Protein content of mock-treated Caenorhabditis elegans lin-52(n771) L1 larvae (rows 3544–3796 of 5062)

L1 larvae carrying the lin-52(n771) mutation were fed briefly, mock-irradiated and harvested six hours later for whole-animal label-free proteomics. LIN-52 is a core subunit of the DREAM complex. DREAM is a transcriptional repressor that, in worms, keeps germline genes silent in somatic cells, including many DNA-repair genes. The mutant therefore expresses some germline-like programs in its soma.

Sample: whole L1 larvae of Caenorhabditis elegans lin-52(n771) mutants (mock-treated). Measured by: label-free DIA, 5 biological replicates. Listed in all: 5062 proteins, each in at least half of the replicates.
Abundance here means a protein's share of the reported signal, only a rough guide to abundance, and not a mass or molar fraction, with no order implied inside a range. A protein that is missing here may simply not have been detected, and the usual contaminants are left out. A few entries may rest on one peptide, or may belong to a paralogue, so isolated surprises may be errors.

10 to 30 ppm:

| Symbol | Description |
| --- | --- |
| aap-1 | Phosphoinositide 3-kinase adapter subunit |
| aat-4 | Amino Acid Transporter |
| aat-9 | Amino Acid Transporter |
| abt-4 | ABC Transporter family |
| abts-3 | Anion transporter ABTS-3 |
| abts-4 | Anion/Bicarbonate TranSporter family |
| acl-5 | ACyLtransferase-like |
| acox-1.3/acox-1.4 | Acyl-coenzyme A oxidase acox-1.3 |
| ada-2 | ADA (Histone acetyltransferase complex) subunit |
| adt-2 | A disintegrin and metalloproteinase with thrombospondin motifs adt-2 |
| algn-13 | Asparagine Linked Glycosylation (ALG) homolog, Nematode |
| amt-4 | Ammonium transporter |
| arrd-10 | ARRestin Domain protein |
| athp-1 | AT Hook plus PHD finger transcription factor |
| B0207.6 | GPN-loop GTPase 2 |
| B0303.11 | Solute carrier family 12 protein B0303.11 |
| B0365.9 | Chondroitin proteoglycan 4 domain-containing protein |
| B0457.2 | Glycine-rich protein |
| best-19 | Bestrophin homolog |
| bgal-1 | Beta-galactosidase |
| C01A2.2 | Uncharacterized protein |
| C01F1.6 | Ankyrin repeat domain-containing protein |
| C03H12.1 | Thioredoxin domain-containing protein |
| C03H5.6 | BTB domain-containing protein |
| C06A5.3 | PWWP domain-containing protein |
| C07E3.3 | SH2 domain-containing protein |
| C07H6.4 | U2 snRNP-associated SURP motif-containing protein |
| C09H10.10 | FHA domain-containing protein |
| C10B5.3 | Uncharacterized protein |
| C17D12.3 | PAW domain-containing protein |
| C17D12.7 | PeriCentriolar MatriX Deficient |
| C18B12.6 | Endoplasmic reticulum-Golgi intermediate compartment protein 2 |
| C25A11.2 | BTB domain-containing protein |
| C25G6.3 | AMP-dependent synthetase/ligase domain-containing protein |
| C27A12.9 | GPI ethanolamine phosphate transferase 3 |
| C34F6.10 | Fibronectin type-III domain-containing protein |
| C36B1.11 | Uncharacterized protein |
| C41D11.3 | Cysteine/serine-rich nuclear protein N-terminal domain-containing protein |
| C42D8.1 | MARVEL domain-containing protein |
| C44C1.1 | G protein-coupled receptor |
| C54E4.5 | Inositol oxygenase |
| C56A3.6 | EF-hand domain-containing protein |
| C56G3.2 | NADP-dependent oxidoreductase domain-containing protein |
| ccz-1 | Vacuolar fusion protein CCZ1 homolog |
| cdf-1 | Cation diffusion facilitator family protein 1 |
| CELE_D1025.1 | ERCC4 domain-containing protein |
| CELE_F09C8.1 | Triacylglycerol lipase |
| CELE_F13B12.6 | SH2 domain-containing protein |
| CELE_F13E9.1 | PX domain-containing protein |
| CELE_F13G3.6 | Glycosyltransferase 2-like domain-containing protein |
| CELE_F14H3.4 | Uncharacterized protein |
| CELE_F14H3.6 | Non-structural maintenance of chromosomes element 4 |
| CELE_F18A11.2 | CRAL-TRIO domain-containing protein |
| CELE_F21D12.3 | Amino acid transporter transmembrane domain-containing protein |
| CELE_F23F1.10 | Reverse transcriptase domain-containing protein |
| CELE_F23H11.4 | Rho-GAP domain-containing protein |
| CELE_F26E4.2 | Tnp_DDE_dom domain-containing protein |
| CELE_F28E10.1 | Flocculation protein FLO11-like |
| CELE_F32H5.1 | Peptidase C1A papain C-terminal domain-containing protein |
| CELE_F33D11.8 | Neuropeptide |
| CELE_F36H9.7 | UPAR/Ly6 domain-containing protein |
| CELE_F41C3.8 | MARVEL domain-containing protein |
| CELE_F42C5.4 | RING-type domain-containing protein |
| CELE_F43G9.4 | PWWP domain-containing protein |
| CELE_F45D3.2 | Homeobox domain-containing protein |
| CELE_F46C8.3 | US6 |
| CELE_F48E3.9 | Trichohyalin |
| CELE_F48E8.4 | MRH domain-containing protein |
| CELE_F49C12.7 | CHK kinase-like domain-containing protein |
| CELE_F49H12.3 | Potassium channel tetramerisation-type BTB domain-containing protein |
| CELE_F52E1.14 | ZP domain-containing protein |
| CELE_F52G2.3 | RSD-2 N-terminal domain-containing protein |
| CELE_F54D5.3 | NIM-2 protein |
| CELE_F56F11.2 | BTB domain-containing protein |
| CELE_H12D21.9 | Uncharacterized protein |
| CELE_H40L08.1 | UBX domain-containing protein |
| CELE_K02C4.5 | FCH domain-containing protein |
| CELE_K07C11.3 | NTR domain-containing protein |
| CELE_K08A2.4 | LIn-8 Domain containing |
| CELE_K08B12.3 | Haloacid dehalogenase-like hydrolase domain-containing protein 2 |
| CELE_M02E1.1 | SRR1 domain-containing protein |
| CELE_M7.8 | aralkylamine N-acetyltransferase |
| CELE_R02D5.3 | Ground-like domain-containing protein |
| CELE_R05H10.1 | aralkylamine N-acetyltransferase |
| CELE_R07B7.9 | Lipase_GDSL domain-containing protein |
| CELE_R07E5.7 | Uncharacterized protein |
| CELE_R08E3.3 | CCDC22 N-terminal domain-containing protein |
| CELE_R09F10.3 | Mediator of RNA polymerase II transcription subunit 27 |
| CELE_R09F10.5 | Neuronal small secreted protein |
| CELE_R10D12.13 | CCD97-like C-terminal domain-containing protein |
| CELE_R12B2.2 | Golgin-45 |
| CELE_R13A1.5 | DUF148 domain-containing protein |
| CELE_R144.13 | Coenzyme Q-binding protein COQ10 START domain-containing protein |
| CELE_R57.2 | Domain of unknown function DB domain-containing protein |
| CELE_T01G1.4 | Ditrans,polycis-polyprenyl diphosphate synthase ((2E,6E)-farnesyl diphosphate specific) |
| CELE_T03G11.6 | DREV methyltransferase |
| CELE_T04H1.5 | G patch domain-containing protein 11 |
| CELE_T06A1.5 | Glycosyltransferase family 92 protein |
| CELE_T06E4.12 | Intrinsically Disordered Protein, class C |
| CELE_T10E9.3 | DOMON domain-containing protein |
| CELE_T12A2.1 | Uncharacterized protein |
| CELE_T19E7.6 | SCP2_2 domain-containing protein |
| CELE_T20F5.7 | RING-type domain-containing protein |
| CELE_T22B7.4 | SGF29 C-terminal domain-containing protein |
| CELE_T22E5.1 | Accessory protein 7b |
| CELE_T24B8.2 | Charged multivesicular body protein 7 |
| CELE_T28B11.1 | F-box domain-containing protein |
| CELE_T28D6.3 | Cystatin domain-containing protein |
| CELE_T28D9.3 | Phosphatidic acid phosphatase type 2/haloperoxidase domain-containing protein |
| CELE_VC5.2 | Laminin EGF-like domain-containing protein |
| CELE_W02B12.11 | N-acetyllactosamine synthase |
| CELE_W05H9.4 | ANK_REP_REGION domain-containing protein |
| CELE_W06F12.2 | Zinc finger protein |
| CELE_W09C5.7 | SAC domain-containing protein |
| CELE_Y102A11A.6 | Endoplasmic reticulum-Golgi intermediate compartment protein 1 |
| CELE_Y105C5A.8 | DUF19 domain-containing protein |
| CELE_Y105C5B.19 | Major sperm protein |
| CELE_Y105E8A.21 | C2H2-type domain-containing protein |
| CELE_Y105E8B.6 | BZIP domain-containing protein |
| CELE_Y116A8C.10 | Rab-like protein 3 |
| CELE_Y32F6A.4 | Amino acid transporter transmembrane domain-containing protein |
| CELE_Y34B4A.8 | Rho-GAP domain-containing protein |
| CELE_Y37D8A.25 | PH domain-containing protein |
| CELE_Y37D8A.3 | Abnormal cell migration protein 18-like fibronectin type I domain-containing protein |
| CELE_Y39A1A.9 | Gamma-tubulin complex component |
| CELE_Y43F4B.9 | methylated diphthine methylhydrolase |
| CELE_Y45G5AM.3 | FBA_2 domain-containing protein |
| CELE_Y45G5AM.7 | Cilia- and flagella-associated protein 157 |
| CELE_Y48G8AL.13 | TLC domain-containing protein |
| CELE_Y50D4C.3 | Survival of motor neuron-related-splicing factor 30 |
| CELE_Y51A2D.13 | PLD phosphodiesterase domain-containing protein |
| CELE_Y53F4B.21 | HEPN_LA2681 domain-containing protein |
| CELE_Y53G8AR.8 | ATP synthase subunit s-like protein |
| CELE_Y54G2A.75 | Thioredoxin-like protein |
| CELE_Y55D9A.2 | G-patch domain-containing protein |
| CELE_Y56A3A.22 | DUF1279 domain-containing protein |
| CELE_Y59C2A.2 | Membralin |
| CELE_Y69H2.3 | Follistatin-like domain-containing protein |
| CELE_Y71F9AL.12 | Increased recombination centers protein 6 |
| CELE_Y71H2B.5 | Aminotran_5 domain-containing protein |
| CELE_Y73F8A.26 | Leprecan-like alpha-helical domain-containing protein |
| CELE_ZC376.3 | Carboxylesterase type B domain-containing protein |
| CELE_ZK1127.13 | Phage tail protein |
| CELE_ZK1128.4 | General transcription factor IIH subunit 3 |
| CELE_ZK822.4 | SXP/RAL-2 family protein Ani s 5-like cation-binding domain-containing protein |
| clec-146 | C-type LECtin |
| clec-41 | C-type LECtin |
| clh-4 | Chloride channel protein |
| clr-1 | Receptor-type tyrosine-protein phosphatase |
| cpna-4 | CoPiNe domain protein, Atypical |
| cpr-8 | Cysteine PRotease related |
| crn-5 | Exosome complex component RRP46 homolog |
| cyp-33c9 | CYtochrome P450 family |
| cyp-37b1 | CYtochrome P450 family |
| daf-19 | RFX-like transcription factor daf-19 |
| dapk-1 | Death-associated protein kinase dapk-1 |
| dct-11 | DAF-16/FOXO Controlled, germline Tumor affecting |
| dnj-18 | DNaJ domain (Prokaryotic heat shock protein) |
| dnj-22 | DNaJ domain (Prokaryotic heat shock protein) |
| dpy-14 | COLlagen structural |
| dsh-1 | DiSHevelled related |
| ears-2 | Glutamyl(E) Amino-acyl tRNA Synthetase |
| ensh-1 | Fibrinogen C-terminal domain-containing protein |
| eri-12 | Enhanced RNAI (RNA interference) |
| fat-3 | Delta(6)-fatty-acid desaturase fat-3 |
| fbn-1 | EGF-like domain-containing protein |
| fbxa-14 | F-box A protein |
| fbxa-157 | F-box A protein |
| fbxa-4 | F-box A protein |
| fhod-1 | Formin HOmology Domain |
| fkh-9 | Forkhead transcription factor fkh-9 |
| flp-21 | FMRFamide-like neuropeptide 21 |
| fpn-1.1 | FerroPortiN |
| frm-3 | FERM domain (Protein4.1-ezrin-radixin-moesin) family |
| glb-18 | GLoBin related |
| glb-25 | GLoBin related |
| glna-2 | Putative glutaminase 2 |
| gon-2 | Transient receptor potential channel |
| gst-21 | Glutathione S-Transferase |
| haf-8 | HAlF transporter (PGP related) |
| hmr-1 | Cadherin-related hmr-1 |
| hpo-12 | Mitochondrial thiamine pyrophosphate carrier |
| hpo-32 | Remorin_C domain-containing protein |
| hsf-1 | Heat shock transcription factor hsf-1 |
| hsp-12.3 | Heat Shock Protein |
| hum-2 | Heavy chain, Unconventional Myosin |
| irg-6 | Infection Response protein |
| kbp-1 | KNL (Kinetochore null) Binding Protein |
| kbp-4 | KNL (Kinetochore null) Binding Protein |
| kbrl-1 | NF-kappa-B inhibitor-interacting Ras-like protein |
| klp-3 | Kinesin-like protein klp-3 |
| klp-4 | Kinesin-like protein |
| lgg-2 | Protein lgg-2 |
| lgl-1 | LGL-1 |
| lig-4 | DNA ligase IV |
| lpd-3 | LiPid Depleted |
| lpr-2 | LiPocalin-Related protein |
| magu-2 | MAGUK family |
| math-24 | MATH (Meprin-associated Traf homology) domain containing |
| mdt-20 | Mediator of RNA polymerase II transcription subunit 20 |
| mif-1 | MIF (Macrophage migration Inhibitory Factor) related |
| mlc-6 | Myosin Light Chain |
| mlt-3 | SAM domain-containing protein |
| nhl-1 | RING finger protein nhl-1 |
| nhr-86 | Nuclear hormone receptor family member nhr-86 |
| nlp-52 | Neuropeptide-Like Protein |
| obr-1 | Oxysterol-binding protein |
| orai-1 | Protein orai |
| orc-5 | ORC (Origin Recognition Complex) subunit |
| papl-1 | Purple acid phosphatase |
| pdf-2 | Pigment dispersing factor homolog pdf-2 |
| pdr-1 | E3 ubiquitin-protein ligase parkin |
| pgp-4 | P-GlycoProtein related |
| pqn-20 | Prion-like-(Q/N-rich)-domain-bearing protein |
| pqn-80 | Prion-like-(Q/N-rich)-domain-bearing protein |
| ptr-5 | PaTched Related family |
| rab-21 | RAB family |
| rad-50 | DNA repair protein rad-50 |
| rars-2 | Arginyl(R) Amino-acyl tRNA Synthetase |
| rep-1 | Rab proteins geranylgeranyltransferase component A 1 |
| rga-1 | Rho GTPase Activating protein |
| rgs-2 | Regulator of G-protein signaling rgs-2 |
| rgs-7 | Regulator of G-protein signaling rgs-7 |
| sam-4 | BLOC-1-related complex subunit 5 |
| sbp-1 | Sterol regulatory element binding protein sbp-1 |
| sem-4 | Spalt-like protein sem-4 |
| skpo-2 | ShK domain and PerOxidase domain containing protein |
| smn-1 | SMN (Human Survival Motor Neuron gene) homolog |
| snb-2 | SyNaptoBrevin related |
| swd-2.1 | Set1 WD40 repeat protein homolog |
| syx-16 | t-SNARE coiled-coil homology domain-containing protein |
| taf-3 | TAF (TBP-associated transcription factor) family |
| taf-7.2 | TAF (TBP-associated transcription factor) family |
| tag-322 | Uncharacterized protein |
| tbc-11 | Rab GTPase-activating protein tbc-11 |
| tdpo-1 | Probable tyrosyl-DNA phosphodiesterase |
| ten-1 | Teneurin-1 |
| TFIIE-beta | Transcription initiation factor IIE subunit beta |
| toc-1 | Similar to Transporter Of divalent Cations |
| ubc-19 | UBiquitin Conjugating enzyme |
| ubc-23 | UBiquitin Conjugating enzyme |
| unc-122 | Olfactomedin-like domain-containing protein |
| unc-69 | Short coiled-coil protein homolog |
| unc-76 | UNC-76 |
| vab-3 | Paired box protein 6 homolog |
| vps-51 | Vacuolar protein sorting-associated protein 51 homolog |
| vps-54 | Vacuolar protein sorting-associated protein 54 |
| wht-7 | WHiTe (Drosophila) related ABC transporter |
| xrep-4 | F-box domain-containing protein |
| Y45G12B.2 | Zinc finger protein-like 1 homolog |
| zen-4 | Kinesin-like protein |
| zip-4 | Transcription factor zip-4 |
| zipt-20 | Zrt (ZRT), Irt-(IRT-) like Protein Transporter |